== UTP13 – U3 small nucleolar RNA-associated protein 13, Saccharomyces cerevisiae ==

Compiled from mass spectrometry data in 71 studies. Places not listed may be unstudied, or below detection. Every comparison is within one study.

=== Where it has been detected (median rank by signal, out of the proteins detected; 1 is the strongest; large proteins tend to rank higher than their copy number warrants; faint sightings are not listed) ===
- cultured cells — #1300 of 3400 (60 studies, middle half 930 to 1600)

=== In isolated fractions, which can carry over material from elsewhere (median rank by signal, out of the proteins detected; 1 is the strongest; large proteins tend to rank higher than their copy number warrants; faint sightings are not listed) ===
- cultured cells, pellet fraction (high molecular weight complexes) — #98 of 830 (1 study)
- cultured cells, chromatin — #230 of 4300 (2 studies, 130 to 330)
- cultured cells, 24,000 g pellet — #270 of 3400 (1 study)
- cultured cells, 78,000 g pellet — #280 of 2800 (1 study)
- cultured cells, 12,000 g pellet — #350 of 3600 (1 study)
- cultured cells, ribosomes — #270 of 1900 (1 study)
- cultured cells, crude membranes — #470 of 3500 (1 study)
- cultured cells, nucleus — #550 of 3400 (1 study)
- cultured cells, 6,000 g pellet — #620 of 4000 (1 study)
- cultured cells, insoluble fraction — #620 of 3000 (2 studies, 590 to 650)
- cultured cells, 1,000 g pellet — #790 of 3900 (1 study)
- cultured cells, mitochondria — #690 of 3000 (1 study)
- cultured cells, 3,000 g pellet — #990 of 3900 (1 study)

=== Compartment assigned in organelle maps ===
- nucleus — yeast cells

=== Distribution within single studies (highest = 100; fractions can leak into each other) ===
- fractions of cultured cells: crude membranes 100, ER membranes, Rtn1 immunoisolation 60, whole 55, carbonate-washed membranes 23
- fractions of cultured cells: 24,000 g pellet 100, 78,000 g pellet 87, 12,000 g pellet 76, 6,000 g pellet 51, down to cytosol 14

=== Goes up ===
- 2 h recovery vs YPE growth, wild type [Saccharomyces cerevisiae cells]: 1.8-fold (n=3)

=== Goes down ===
- tunicamycin (4 h) vs untreated [wild-type Saccharomyces cerevisiae cells grown in SCD medium]: 2.3-fold (n=4)
- tunicamycin (4 h) vs untreated, in rpn4 deletion cells [wild-type Saccharomyces cerevisiae cells grown in SCD medium]: 1.8-fold (n=4)
- nitrogen limitation (C/N 30) vs carbon limitation [Saccharomyces cerevisiae chemostat cultures at dilution rate 0.2 per hour]: 1.7-fold (n=2)
- nitrogen limitation (C/N 50) vs carbon limitation [Saccharomyces cerevisiae chemostat cultures at dilution rate 0.2 per hour]: 2.2-fold (n=2)
- nitrogen limitation (C/N 115) vs carbon limitation [Saccharomyces cerevisiae chemostat cultures at dilution rate 0.2 per hour]: 2.2-fold (n=2)
- Zeocin vs untreated, in wild-type cells [chromatin fraction of alpha-factor G1-arrested Saccharomyces cerevisiae cells]: 2.5-fold (n=3)
- 42 °C for 60 min vs 25 °C, Hsf1-depleted Msn2/4-deleted cells [Saccharomyces cerevisiae cells]: 1.5-fold (n=3)
- 42 °C for 30 min vs 25 °C, Hsf1-depleted Msn2/4-deleted cells [Saccharomyces cerevisiae anchor-away strain cells]: 1.7-fold (n=3)
- Hsf1 depletion with Msn2/Msn4 deletion vs control strain, at 42 °C for 30 min [Saccharomyces cerevisiae anchor-away strain cells]: 1.5-fold (n=3)
- desiccated and rehydrated soluble fraction vs total lysate [clarified lysate of Saccharomyces cerevisiae BY4742 cells from log-phase culture]: 1.5-fold (n=3)
- ethanol vs glucose as carbon source, wild type [Saccharomyces cerevisiae cells]: 1.7-fold (n=4)

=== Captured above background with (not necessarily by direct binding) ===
- eGFP-Atg8 pull-down (wild-type Ede1) vs untagged control [anti-GFP pull-downs from rapamycin-treated Saccharomyces cerevisiae cells]: 3.9-fold (n=4)
- eGFP-Atg8 pull-down (Ede1 AIM mutant) vs untagged control [anti-GFP pull-downs from rapamycin-treated Saccharomyces cerevisiae cells]: 6.4-fold (n=4)
- Lsm1-TAP pull-down vs total extract [TAP-tag purifications from Saccharomyces cerevisiae cells vs total protein extract of Saccharomyces cerevisiae cells]: 77-fold (n=3)
- Pat1-TAP pull-down vs total extract [TAP-tag purifications from Saccharomyces cerevisiae cells vs total protein extract of Saccharomyces cerevisiae cells]: 74-fold (n=3)
- GFP-Mrp17 pull-down vs GFP alone [anti-GFP pull-downs from Saccharomyces cerevisiae cells expressing GFP, induced with galactose for 5 h]: 5.9-fold (n=4)
- Pwp2-GFP pull-down vs GFP alone, both with empty vector [GFP-Trap pull-downs from baker's yeast cells]: quantified only in Pwp2 ev (n=4)
- Pwp2-GFP pull-down vs GFP alone, both with b2-DHFR clogger induced [GFP-Trap pull-downs from baker's yeast cells]: quantified only in Pwp2 clogger (n=4)
- Utp18-GFP pull-down vs GFP alone, both with empty vector [GFP-Trap pull-downs from baker's yeast cells]: quantified only in Utp18 ev (n=4)
- Utp18-GFP pull-down vs GFP alone, both with b2-DHFR clogger induced [GFP-Trap pull-downs from baker's yeast cells]: quantified only in Utp18 clogger (n=4)

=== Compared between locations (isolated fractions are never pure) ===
- pellet vs supernatant fraction, unstressed [high-speed sedimentation fractions of cross-linked lysate of Saccharomyces cerevisiae cells expressing Myc-tagged Tpk3]: 33-fold higher (n=3)